Protein composition of native pig artery (1 to 350 of 2104)

Arterial tissue from domestic pigs was analysed by label-free proteomics as the untreated reference for making decellularized extracellular matrix (dECM). The arterial wall is mostly smooth muscle cells embedded in elastic and collagenous matrix, and it also holds blood.

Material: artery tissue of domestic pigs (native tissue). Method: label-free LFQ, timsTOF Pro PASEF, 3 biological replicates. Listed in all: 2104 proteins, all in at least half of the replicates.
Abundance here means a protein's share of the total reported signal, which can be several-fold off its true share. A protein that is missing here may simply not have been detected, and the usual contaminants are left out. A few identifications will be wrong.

| rank | gene or accession | protein name | share (%) |
| --- | --- | --- | --- |
| 1 | ACTA2 | Uncharacterized protein | 7.7 |
| 2 | PGAM1 | Phosphoglycerate mutase | 3 |
| 3 | VIM | Vimentin | 2 |
| 4 | FBLN5 | Fibulin-5 | 1.9 |
| 5 | ACTB | Actin, cytoplasmic 1 | 1.8 |
| 6 | COL1A1 | Uncharacterized protein | 1.6 |
| 7 | FLNA | Filamin-A isoform 1 | 1.5 |
| 8 | A0A480PTG0 | Myosin-11 isoform SM1B | 1.3 |
| 9 | TAGLN | Transgelin | 1.2 |
| 10 | TUBA1A | Tubulin alpha chain | 1 |
| 11 | A0A4X1T5G0 | Albumin | 1 |
| 12 | HSP90B1 | Endoplasmin | 0.91 |
| 13 | ACTC1 | Uncharacterized protein | 0.9 |
| 14 | A0A5G2R6T7 | F-actin cross-linking protein | 0.88 |
| 15 | A0A480QL86 | Myosin-9 | 0.85 |
| 16 | A0A5G2QGK1 | Tubulin beta chain | 0.83 |
| 17 | TPM2 | Uncharacterized protein | 0.82 |
| 18 | COL6A2 | Collagen type VI alpha 2 chain | 0.8 |
| 19 | A0A480IV48 | Myosin-10 | 0.69 |
| 20 | MYL9 | Myosin regulatory light polypeptide 9 | 0.65 |
| 21 | CNN1 | Calponin-1 | 0.64 |
| 22 | COL6A1 | Uncharacterized protein | 0.62 |
| 23 | PFN1 | Profilin | 0.57 |
| 24 | MYL6 | Myosin light polypeptide 6 | 0.55 |
| 25 | A0A4X1VNU4 | Myosin motor domain-containing protein | 0.55 |
| 26 | BGN | Biglycan | 0.55 |
| 27 | A0A286ZSM7 | Actin-depolymerizing factor | 0.51 |
| 28 | A0A287A123 | LIM zinc-binding domain-containing protein | 0.5 |
| 29 | TUBB | Tubulin beta chain | 0.49 |
| 30 | YWHAE | 14_3_3 domain-containing protein | 0.48 |
| 31 | LGALS1 | Galectin-1 | 0.47 |
| 32 | GAPDH | Glyceraldehyde-3-phosphate dehydrogenase | 0.47 |
| 33 | A0A286ZHV7 | Basement membrane-specific heparan sulfate proteoglycan core protein isoform b | 0.46 |
| 34 | YWHAH | 14_3_3 domain-containing protein | 0.45 |
| 35 | MFAP4 | Fibrinogen C-terminal domain-containing protein | 0.45 |
| 36 | CSRP1 | Uncharacterized protein | 0.44 |
| 37 | TF | Serotransferrin | 0.43 |
| 38 | TNXB | Tenascin XB | 0.42 |
| 39 | COL6A3 | Uncharacterized protein | 0.42 |
| 40 | LAMC1 | Uncharacterized protein | 0.42 |
| 41 | FBN1 | Fibrillin-1 | 0.41 |
| 42 | MYLK | Myosin light chain kinase, smooth muscle | 0.41 |
| 43 | CA | Caveolae-associated protein 1 | 0.39 |
| 44 | VCL | Vinculin | 0.38 |
| 45 | AK2 | Nucleoside-diphosphate kinase | 0.37 |
| 46 | FMOD | Fibromodulin | 0.36 |
| 47 | ENO1 | 2-phospho-D-glycerate hydro-lyase | 0.36 |
| 48 | YWHAZ | 14_3_3 domain-containing protein | 0.35 |
| 49 | RUVBL2 | RuvB-like helicase | 0.35 |
| 50 | FBLIM1 | Uncharacterized protein | 0.35 |
| 51 | TGM2 | Transglutaminase 2 | 0.35 |
| 52 | COL4A2 | Collagen IV NC1 domain-containing protein | 0.33 |
| 53 | A0A4X1W4W4 | Ig-like domain-containing protein | 0.33 |
| 54 | EHD2 | Uncharacterized protein | 0.33 |
| 55 | LOC100520329 | Amine oxidase | 0.33 |
| 56 | FN1 | Fibronectin | 0.33 |
| 57 | HAPLN1 | Hyaluronan and proteoglycan link protein 1 | 0.32 |
| 58 | A0A4X1WD74 | EGF-containing fibulin-like extracellular matrix protein 1 | 0.32 |
| 59 | LUM | Lumican | 0.31 |
| 60 | CAV1 | Caveolin-1 | 0.31 |
| 61 | A0A480HR23 | Myosin-11 | 0.3 |
| 62 | P62802 | Histone H4 | 0.3 |
| 63 | CAP1 | Adenylyl cyclase-associated protein | 0.3 |
| 64 | LMNA | Prelamin-A/C | 0.29 |
| 65 | PDLIM7 | Uncharacterized protein | 0.28 |
| 66 | PKM | Pyruvate kinase | 0.28 |
| 67 | LMCD1 | LIM and cysteine-rich domains protein 1 | 0.28 |
| 68 | MSN | Moesin | 0.28 |
| 69 | FLNC | Filamin-C isoform X4 | 0.26 |
| 70 | ANXA5 | Annexin | 0.26 |
| 71 | ALB | Albumin | 0.25 |
| 72 | COL3A1 | Uncharacterized protein | 0.25 |
| 73 | DSTN | Destrin | 0.25 |
| 74 | ATP5B | ATP synthase subunit beta | 0.25 |
| 75 | FERMT2 | PH domain-containing protein | 0.24 |
| 76 | CFL1 | Cofilin-1 | 0.24 |
| 77 | HBB | Hemoglobin subunit beta | 0.24 |
| 78 | TLN1 | Talin-1 | 0.24 |
| 79 | ATP5F1A | ATP synthase F(1) complex subunit alpha, mitochondrial | 0.23 |
| 80 | TPM3 | Tropomyosin 3 | 0.23 |
| 81 | PGM5 | Phosphoglucomutase-like protein 5 | 0.23 |
| 82 | P01846 | Ig lambda chain C region | 0.22 |
| 83 | ANXA6 | Annexin | 0.22 |
| 84 | TPI1 | Triosephosphate isomerase | 0.21 |
| 85 | H1-3 | Histone H2B | 0.21 |
| 86 | PRPF8 | MPN domain-containing protein | 0.21 |
| 87 | IGHG | IgG heavy chain | 0.21 |
| 88 | TPM1 | Tropomyosin alpha-1 chain | 0.21 |
| 89 | LDHB | L-lactate dehydrogenase B chain | 0.21 |
| 90 | SORBS2 | Sorbin and SH3 domain-containing protein 2 | 0.21 |
| 91 | UBA52/UBC | Ubiquitin-ribosomal protein eL40 fusion protein | 0.2 |
| 92 | ANXA2 | Annexin A2 | 0.2 |
| 93 | COL1A2 | Fibrillar collagen NC1 domain-containing protein | 0.19 |
| 94 | fhl1C | Four and a half LIM domains 1 protein, isoform C | 0.18 |
| 95 | GNA11 | Guanine nucleotide-binding protein subunit alpha-11 | 0.18 |
| 96 | CALD1 | Caldesmon isoform X1 | 0.18 |
| 97 | CYB5R3 | NADH-cytochrome b5 reductase 3 | 0.18 |
| 98 | A0A286ZRU9 | Collagen-binding protein | 0.17 |
| 99 | SMCHD1 | SMC hinge domain-containing protein | 0.17 |
| 100 | LMOD1 | Leiomodin-1 | 0.17 |
| 101 | RTN4 | Reticulon | 0.17 |
| 102 | LPP | Uncharacterized protein | 0.17 |
| 103 | PPP1CB | Serine/threonine-protein phosphatase PP1-beta catalytic subunit | 0.17 |
| 104 | COL6A6 | Uncharacterized protein | 0.17 |
| 105 | A0A480XUB0 | Laminin subunit alpha-5 | 0.17 |
| 106 | HSPB1 | Heat shock protein beta-1 | 0.17 |
| 107 | A0A480J705 | Myosin-11 | 0.16 |
| 108 | LTBP4 | Latent-transforming growth factor beta-binding protein 4 isoform c | 0.16 |
| 109 | COL15A1 | Uncharacterized protein | 0.16 |
| 110 | SPARC | SPARC | 0.16 |
| 111 | ILK | Integrin-linked protein kinase | 0.16 |
| 112 | CKM | Creatine kinase M-type | 0.15 |
| 113 | PPIA | Peptidyl-prolyl cis-trans isomerase A | 0.15 |
| 114 | NID1 | Uncharacterized protein | 0.15 |
| 115 | A0A480VRY6 | Synemin isoform A | 0.15 |
| 116 | PRDX3 | Thioredoxin domain-containing protein | 0.15 |
| 117 | A0A5G2QEJ2 | Collagen IV NC1 domain-containing protein | 0.15 |
| 118 | ENO3 | Beta-enolase | 0.15 |
| 119 | DPT | Dermatopontin | 0.15 |
| 120 | RRAS | Uncharacterized protein | 0.15 |
| 121 | SORBS1 | Uncharacterized protein | 0.15 |
| 122 | PYGB | Alpha-1,4 glucan phosphorylase | 0.15 |
| 123 | PGK1 | Phosphoglycerate kinase 1 | 0.14 |
| 124 | GOT2 | Aspartate aminotransferase, mitochondrial | 0.14 |
| 125 | CAPN2 | Calcium-activated neutral proteinase 2 | 0.14 |
| 126 | HSP90AA1 | Heat shock protein HSP 90-alpha | 0.14 |
| 127 | TGFB1I1 | Uncharacterized protein | 0.14 |
| 128 | EEF1A1 | Elongation factor 1-alpha | 0.14 |
| 129 | LAMB2 | Uncharacterized protein | 0.14 |
| 130 | KANK2 | ANK_REP_REGION domain-containing protein | 0.13 |
| 131 | NID2 | Uncharacterized protein | 0.13 |
| 132 | SLC25A4 | Uncharacterized protein | 0.13 |
| 133 | GDI2 | Rab GDP dissociation inhibitor beta | 0.13 |
| 134 | A0A287AIJ3 | Glutathione peroxidase | 0.13 |
| 135 | LTA4H | Leukotriene A(4) hydrolase | 0.13 |
| 136 | A0A0B8RVW2 | Golgi apparatus protein 1 | 0.13 |
| 137 | PARVA | Uncharacterized protein | 0.13 |
| 138 | MDH2 | Malate dehydrogenase, mitochondrial | 0.13 |
| 139 | NDUFS1 | NADH-ubiquinone oxidoreductase 75 kDa subunit, mitochondrial | 0.13 |
| 140 | RSU1 | Ras suppressor protein 1 isoform 1 | 0.13 |
| 141 | A0A481CHK3 | Alpha-actinin-4 isoform 1 | 0.12 |
| 142 | CLTC | Clathrin heavy chain | 0.12 |
| 143 | CLIC1 | Chloride intracellular channel protein | 0.12 |
| 144 | COL14A1 | Collagen alpha-1(XIV) chain isoform X2 | 0.12 |
| 145 | WDR1 | WD repeat-containing protein 1 | 0.12 |
| 146 | CKB | Creatine kinase B-type | 0.12 |
| 147 | COL4A6 | Collagen IV NC1 domain-containing protein | 0.12 |
| 148 | A0A5G2QMY3 | Tensin-1 isoform X15 | 0.12 |
| 149 | ANXA4 | Annexin A4 | 0.12 |
| 150 | HSPA9 | 75 kDa glucose-regulated protein | 0.12 |
| 151 | A0A480HSL5 | Collagen alpha-3(VI) chain | 0.11 |
| 152 | OGN | Mimecan | 0.11 |
| 153 | AMBP | Protein AMBP | 0.11 |
| 154 | RIPK3 | Receptor-interacting serine/threonine kinase 3 | 0.11 |
| 155 | AKR1A1 | Aldo-keto reductase family 1 member A1 | 0.11 |
| 156 | PPP4C | Serine/threonine-protein phosphatase | 0.11 |
| 157 | EEF2 | Tr-type G domain-containing protein | 0.11 |
| 158 | ALDOC | Fructose-bisphosphate aldolase | 0.11 |
| 159 | ARHGDIA | Rho GDP dissociation inhibitor alpha | 0.11 |
| 160 | SVIL | HP domain-containing protein | 0.11 |
| 161 | RPN1 | Dolichyl-diphosphooligosaccharide--protein glycosyltransferase subunit 1 | 0.11 |
| 162 | GDI1 | Rab GDP dissociation inhibitor | 0.11 |
| 163 | HNRNPA2B1 | Heterogeneous nuclear ribonucleoproteins A2/B1 | 0.11 |
| 164 | HSPA8 | Uncharacterized protein | 0.11 |
| 165 | CORO1C | Coronin | 0.11 |
| 166 | ZYX | Zyxin | 0.11 |
| 167 | CP | Ceruloplasmin | 0.11 |
| 168 | MYO1C | Uncharacterized protein | 0.1 |
| 169 | NQO2 | Flavodoxin_2 domain-containing protein | 0.1 |
| 170 | HNRNPK | Heterogeneous nuclear ribonucleoprotein K | 0.1 |
| 171 | ALDH1A1 | Aldedh domain-containing protein | 0.1 |
| 172 | NIBAN1 | Protein Niban | 0.1 |
| 173 | ACTR3 | Uncharacterized protein | 0.1 |
| 174 | SYNPO2 | PDZ domain-containing protein | 0.099 |
| 175 | MFGE8 | Lactadherin | 0.098 |
| 176 | SORBS3 | Vinexin | 0.097 |
| 177 | MDH1 | Malate dehydrogenase, cytoplasmic | 0.094 |
| 178 | PRELP | Prolargin | 0.093 |
| 179 | A0A480IPA8 | Plectin isoform 1a | 0.093 |
| 180 | IQGAP1 | Ras GTPase-activating-like protein IQGAP1 | 0.092 |
| 181 | NDUFA11 | Complex I-B14.7 | 0.091 |
| 182 | ANXA1 | Annexin A1 | 0.09 |
| 183 | SMTN | Calponin-homology (CH) domain-containing protein | 0.09 |
| 184 | PALLD | Palladin isoform X2 | 0.089 |
| 185 | A0A480WAI5 | Laminin subunit alpha-4 isoform 2 | 0.089 |
| 186 | HSPA1B/HSPA1A | Heat shock 70 kDa protein 1B | 0.088 |
| 187 | LDHA | L-lactate dehydrogenase | 0.088 |
| 188 | HSPA5 | 78 kDa glucose-regulated protein | 0.087 |
| 189 | LOX | Protein-lysine 6-oxidase | 0.087 |
| 190 | DPYSL2 | Dihydropyrimidinase-related protein 2 | 0.086 |
| 191 | TMEM43 | Uncharacterized protein | 0.085 |
| 192 | SEPTIN7 | Septin-7 | 0.085 |
| 193 | SEPTIN2 | Septin-2 | 0.084 |
| 194 | PARD3 | Uncharacterized protein | 0.084 |
| 195 | PTGIS | Prostacyclin synthase | 0.083 |
| 196 | ACTN4 | Alpha-actinin-4 isoform 1 | 0.083 |
| 197 | A0A480F3X3 | Laminin subunit beta-1 | 0.082 |
| 198 | YWHAQ | 14-3-3 protein theta | 0.082 |
| 199 | A0A4X1VKL9 | AHNAK nucleoprotein | 0.081 |
| 200 | CAMK2G | Calcium/calmodulin-dependent protein kinase | 0.081 |
| 201 | A0A480VHK4 | Tubulin beta chain | 0.08 |
| 202 | CFL2 | Cofilin-2 | 0.08 |
| 203 | A0A287A472 | Interferon induced protein 44 like | 0.08 |
| 204 | TKT | Transket_pyr domain-containing protein | 0.08 |
| 205 | CLIC4 | Chloride intracellular channel protein | 0.08 |
| 206 | AHSG | Alpha-2-HS-glycoprotein | 0.079 |
| 207 | HYI | Putative hydroxypyruvate isomerase | 0.079 |
| 208 | GSTP1 | Glutathione S-transferase P | 0.079 |
| 209 | CFB | Complement factor B | 0.079 |
| 210 | CYRIB | DUF1394 domain-containing protein | 0.077 |
| 211 | EIF4A2 | RNA helicase | 0.077 |
| 212 | YBX1 | CSD_1 domain-containing protein | 0.077 |
| 213 | CAPZA2 | F-actin-capping protein subunit alpha-2 | 0.076 |
| 214 | MFAP2 | ShKT domain-containing protein | 0.076 |
| 215 | C3 | Complement C3 | 0.075 |
| 216 | OPA1 | Dynamin-like 120 kDa protein, form S1 | 0.075 |
| 217 | FKBP11 | Peptidylprolyl isomerase | 0.075 |
| 218 | GNAI2 | Guanine nucleotide-binding protein G(i) subunit alpha-2 | 0.074 |
| 219 | PRKAR1A | cAMP-dependent protein kinase type I-alpha regulatory subunit | 0.074 |
| 220 | CLASP2 | Uncharacterized protein | 0.074 |
| 221 | H2BC11 | Histone H2B | 0.073 |
| 222 | PDLIM3 | PDZ and LIM domain protein 3 | 0.073 |
| 223 | GNB2 | WD_REPEATS_REGION domain-containing protein | 0.073 |
| 224 | CD55 | Uncharacterized protein | 0.071 |
| 225 | NME2 | Nucleoside diphosphate kinase B | 0.071 |
| 226 | HSPB6 | Uncharacterized protein | 0.071 |
| 227 | PAK2 | Protein kinase domain-containing protein | 0.071 |
| 228 | EFEMP2 | Uncharacterized protein | 0.069 |
| 229 | ITGB1 | Integrin beta-1 | 0.069 |
| 230 | DPYSL3 | Amidohydro-rel domain-containing protein | 0.068 |
| 231 | SERBP1 | HABP4_PAI-RBP1 domain-containing protein | 0.068 |
| 232 | GPI | Glucose-6-phosphate isomerase | 0.068 |
| 233 | P4HB | Protein disulfide-isomerase | 0.067 |
| 234 | LOC733637 | Myosin light chain 12A | 0.067 |
| 235 | PRDX6 | Peroxiredoxin-6 | 0.067 |
| 236 | TARS1 | Threonyl-tRNA synthetase | 0.067 |
| 237 | SPON1 | F-spondin | 0.067 |
| 238 | DCTN1 | Dynactin subunit 1 | 0.066 |
| 239 | BCAM | Uncharacterized protein | 0.066 |
| 240 | CLU | Clusterin | 0.066 |
| 241 | ARMC10 | Arm_2 domain-containing protein | 0.066 |
| 242 | A0A4X1T373 | NHL repeat-containing protein 2 | 0.065 |
| 243 | ACTR2 | Actin-related protein 2 | 0.065 |
| 244 | PFKP_tv1 | ATP-dependent 6-phosphofructokinase | 0.064 |
| 245 | DOCK9 | Uncharacterized protein | 0.064 |
| 246 | COPE | Coatomer subunit epsilon | 0.064 |
| 247 | P02554 | Tubulin beta chain | 0.064 |
| 248 | MAP2K4 | Protein kinase domain-containing protein | 0.064 |
| 249 | LANCL1 | Uncharacterized protein | 0.064 |
| 250 | A0A4X1T456 | Procollagen-lysine,2-oxoglutarate 5-dioxygenase 2 isoform 1 | 0.064 |
| 251 | SDHA | Succinate dehydrogenase [ubiquinone] flavoprotein subunit, mitochondrial | 0.064 |
| 252 | HNRNPA1 | Helix-destabilizing protein | 0.063 |
| 253 | RPLP0 | Large ribosomal subunit protein uL10 | 0.063 |
| 254 | SYPL1 | MARVEL domain-containing protein | 0.063 |
| 255 | RAB1B | Ras-related protein Rab-1B | 0.063 |
| 256 | ANXA11 | Annexin | 0.063 |
| 257 | RNPEP | Leuk-A4-hydro_C domain-containing protein | 0.063 |
| 258 | A0A480TGV0 | Tubulin beta chain | 0.062 |
| 259 | ITGA8 | Uncharacterized protein | 0.062 |
| 260 | RPSA | Small ribosomal subunit protein uS2 | 0.062 |
| 261 | GYG1 | Uncharacterized protein | 0.062 |
| 262 | ECHS1 | Uncharacterized protein | 0.061 |
| 263 | CD9 | CD9 antigen isoform 1 | 0.061 |
| 264 | PDIA3 | Protein disulfide-isomerase | 0.061 |
| 265 | HNRNPA3 | Heterogeneous nuclear ribonucleoprotein A3 isoform a | 0.061 |
| 266 | PGD | 6-phosphogluconate dehydrogenase, decarboxylating | 0.061 |
| 267 | UQCRC1 | Uncharacterized protein | 0.06 |
| 268 | ACO2 | Aconitate hydratase, mitochondrial | 0.06 |
| 269 | GNB1 | WD_REPEATS_REGION domain-containing protein | 0.06 |
| 270 | A0A4X1SUQ2 | Huntingtin-like | 0.06 |
| 271 | GLUD1 | Glutamate dehydrogenase 1, mitochondrial | 0.06 |
| 272 | PPP3CC | Serine/threonine-protein phosphatase | 0.06 |
| 273 | A0A5G2RA90 | Protein disulfide-isomerase A6 | 0.06 |
| 274 | SERPINF1 | SERPIN domain-containing protein | 0.059 |
| 275 | YWHAB | 14_3_3 domain-containing protein | 0.059 |
| 276 | APOH | Apolipoprotein H | 0.059 |
| 277 | A0A4X1UY37 | Complement factor I | 0.058 |
| 278 | RACK1 | Small ribosomal subunit protein RACK1 | 0.058 |
| 279 | ESD | S-formylglutathione hydrolase | 0.058 |
| 280 | INHCA | Inhibitor of carbonic anhydrase | 0.057 |
| 281 | FBLN1 | Fibulin-1 | 0.057 |
| 282 | A2M | Uncharacterized protein | 0.057 |
| 283 | DDOST | Dolichyl-diphosphooligosaccharide--protein glycosyltransferase 48 kDa subunit | 0.057 |
| 284 | TUBB6 | Tubulin beta chain | 0.057 |
| 285 | A0A480F2Z2 | Integrin alpha-7 | 0.056 |
| 286 | RAP1A | Uncharacterized protein | 0.056 |
| 287 | A0A480HNU1 | Collagen alpha-1(XVIII) chain isoform 2 preproprotein | 0.056 |
| 288 | SELENBP1 | Uncharacterized protein | 0.055 |
| 289 | PCBP1 | Uncharacterized protein | 0.055 |
| 290 | A0A480YBA9 | Non-specific serine/threonine protein kinase | 0.055 |
| 291 | GC | Gc-globulin | 0.054 |
| 292 | VCP | Transitional endoplasmic reticulum ATPase | 0.054 |
| 293 | IGHM | IgM heavy chain constant region | 0.054 |
| 294 | CACYBP | Calcyclin-binding protein | 0.054 |
| 295 | A0A4X1TNP4 | EMILIN-1 | 0.054 |
| 296 | Rps4 | Ribosomal protein S4 | 0.054 |
| 297 | VDAC2 | Non-selective voltage-gated ion channel VDAC2 | 0.054 |
| 298 | GTF2I | General transcription factor II-I isoform 1 | 0.053 |
| 299 | ITGA1 | VWFA domain-containing protein | 0.053 |
| 300 | ADAMTSL5 | NTR domain-containing protein | 0.053 |
| 301 | BDH2 | Uncharacterized protein | 0.053 |
| 302 | FGB | Fibrinogen beta chain | 0.052 |
| 303 | ALDOA | Fructose-bisphosphate aldolase | 0.052 |
| 304 | DMD | Dystrophin | 0.052 |
| 305 | LOXL1 | Lysyl oxidase homolog | 0.051 |
| 306 | PRDX2 | Peroxiredoxin-2 | 0.051 |
| 307 | EXOC1 | Sec3-PIP2_bind domain-containing protein | 0.051 |
| 308 | LIMS2 | LIM and senescent cell antigen-like-containing domain protein | 0.051 |
| 309 | UNC45A | UNC45-central domain-containing protein | 0.051 |
| 310 | UBA1 | Ubiquitin-activating enzyme E1 | 0.051 |
| 311 | MAP1B | Uncharacterized protein | 0.05 |
| 312 | SERPINC1 | Antithrombin-III | 0.05 |
| 313 | FILIP1L | Uncharacterized protein | 0.05 |
| 314 | MYADM | Uncharacterized protein | 0.05 |
| 315 | A0A4X1TN65 | Cytoplasmic dynein 1 heavy chain 1 | 0.05 |
| 316 | HNRNPU | Uncharacterized protein | 0.049 |
| 317 | ACOT11 | Uncharacterized protein | 0.049 |
| 318 | SSR4 | Signal sequence receptor subunit delta | 0.049 |
| 319 | RPN2 | Dolichyl-diphosphooligosaccharide--protein glycosyltransferase subunit 2 | 0.049 |
| 320 | A0A4X1U0M2 | Tubulin-specific chaperone D | 0.048 |
| 321 | PPP2CA/PPP2CB | Serine/threonine-protein phosphatase 2A catalytic subunit alpha isoform | 0.048 |
| 322 | ALDH7A1 | Alpha-aminoadipic semialdehyde dehydrogenase | 0.048 |
| 323 | ACTR1A | Alpha-centractin | 0.048 |
| 324 | DLD | Dihydrolipoyl dehydrogenase, mitochondrial | 0.047 |
| 325 | ATP6V1A | V-type proton ATPase catalytic subunit A | 0.047 |
| 326 | APOA1 | Apolipoprotein A-I | 0.047 |
| 327 | LAP3 | Cytosol aminopeptidase | 0.047 |
| 328 | RNH1 | Ribonuclease inhibitor | 0.047 |
| 329 | A1BG | Alpha-1B-glycoprotein | 0.046 |
| 330 | ASPN | Asporin | 0.046 |
| 331 | FBLN2 | Uncharacterized protein | 0.046 |
| 332 | I3LCA2 | CCT-theta | 0.046 |
| 333 | ADH5 | S-(hydroxymethyl)glutathione dehydrogenase | 0.046 |
| 334 | ATP2A2 | Sarcoplasmic/endoplasmic reticulum calcium ATPase 2 | 0.045 |
| 335 | PPP2R1A | Serine/threonine-protein phosphatase 2A 65 kDa regulatory subunit A alpha isoform | 0.045 |
| 336 | F9 | Coagulation factor IX | 0.045 |
| 337 | CLEC3B | C-type lectin domain-containing protein | 0.045 |
| 338 | CAPG | Macrophage-capping protein isoform 1 | 0.045 |
| 339 | EIF5A | Eukaryotic translation initiation factor 5A | 0.045 |
| 340 | RPS8 | 40S ribosomal protein S8 | 0.044 |
| 341 | SPTBN1 | Spectrin beta chain | 0.044 |
| 342 | AEBP1 | AE binding protein | 0.044 |
| 343 | EEF1G | Elongation factor 1-gamma | 0.044 |
| 344 | ILF2 | Interleukin enhancer-binding factor 2 | 0.044 |
| 345 | PCBP2 | Uncharacterized protein | 0.044 |
| 346 | PAFAH1B1 | Platelet-activating factor acetylhydrolase IB subunit alpha | 0.043 |
| 347 | SEC13 | GATOR complex protein SEC13 | 0.043 |
| 348 | RAN | GTP-binding nuclear protein Ran | 0.043 |
| 349 | TMED10 | GOLD domain-containing protein | 0.043 |
| 350 | ELN | Elastin | 0.043 |

Smooth muscle contractile proteins are prominent: smooth muscle actin, myosin-11, transgelin, calponin-1 and the myosin regulatory light chain. Elastic-fibre components (fibulin-5, fibrillin-1, MFAP4) and collagen VI chains rank high among matrix proteins. Plasma proteins such as albumin, serotransferrin and fibrinogen reflect blood held in the vessel.